# Danio rerio hspa12a (Heat shock protein 12A)

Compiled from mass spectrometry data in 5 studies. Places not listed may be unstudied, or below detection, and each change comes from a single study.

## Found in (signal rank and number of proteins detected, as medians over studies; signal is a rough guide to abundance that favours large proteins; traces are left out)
- eye  #610 of 2700 (1 study)
- PAC2 cells  #1500 of 6400 (1 study)
- ventricle  #1500 of 5000 (1 study)
- atrium  #1700 of 5300 (1 study)
- larval trunk  #3000 of 5700 (1 study)

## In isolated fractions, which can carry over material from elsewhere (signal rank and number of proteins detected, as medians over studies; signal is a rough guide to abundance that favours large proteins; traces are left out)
- lens, nucleus  #250 of 1500 (1 study)
- lens, cortex  #430 of 1600 (1 study)